Title: PHGDH (D-3-phosphoglycerate dehydrogenase), Bos taurus

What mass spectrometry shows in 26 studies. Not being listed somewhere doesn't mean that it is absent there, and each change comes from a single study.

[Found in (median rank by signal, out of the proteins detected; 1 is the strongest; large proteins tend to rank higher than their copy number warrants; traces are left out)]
peripheral blood lymphocytes; #44 of 1900 (1 study)
submandibular gland; #100 of 3100 (1 study)
kidney; #150 of 5200 (1 study)
MDBK cells; #170 of 3100 (1 study)
MDBK cells (Bos taurus with Caprine alphaherpesvirus 1); #210 of 3100 (1 study)
arcuate nucleus; #280 of 4300 (1 study)
rumen epithelium; #260 of 3000 (1 study)
testis; #340 of 4400 (1 study)
cerebral cortex; #210 of 1200 (1 study)
anterior pituitary; #390 of 3800 (1 study)
vitreous humor; #280 of 1200 (1 study)
cumulus cells; #420 of 2100 (1 study)
endometrial epithelial cells; #380 of 1700 (1 study)
oocytes; #300 of 560 (1 study)
granulosa cells; #830 of 4100 (1 study)
myoblasts; #960 of 4800 (1 study)
milk somatic cells; #560 of 1500 (1 study)
blastocyst; #740 of 2300 (1 study)
corpus luteum; #680 of 1700 (1 study)

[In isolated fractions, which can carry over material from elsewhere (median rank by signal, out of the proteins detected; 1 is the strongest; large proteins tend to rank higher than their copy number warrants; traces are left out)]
BL20 cells, extracellular vesicles (Bos taurus with Theileria annulata); #37 of 810 (1 study)
vitreous humor, extracellular vesicles; #69 of 970 (1 study)
liver, membranes; #140 of 1000 (1 study)
rod outer segments, membranes; #230 of 2900 (1 study)
uterine fluid, extracellular vesicles; #220 of 1600 (2 studies, 150 to 290)
fetal bovine serum, small extracellular vesicles; #160 of 800 (1 study)
blood serum, filter-retained particles; #290 of 1100 (1 study)

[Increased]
small extracellular vesicles isolated by ultracentrifugation from foetal bovine serum; heat inactivation after EV depletion vs no heat inactivation: 1.6× (n=3)
peripheral blood lymphocytes of cows whose calves had bovine neonatal pancytopenia (immune deviant phenotype); pokeweed mitogen (48 h) vs unstimulated, in BNP immune deviant cows: 2× (n=2)

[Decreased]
corpus luteum of German Fleckvieh dairy cows; estrous cycle day 8-12 vs day 5-7: 3.5× (n=8)

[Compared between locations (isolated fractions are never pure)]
Bos taurus decellularized extracellular matrix; ovarian cortex vs ovarian medulla: 1.7× higher (n=10)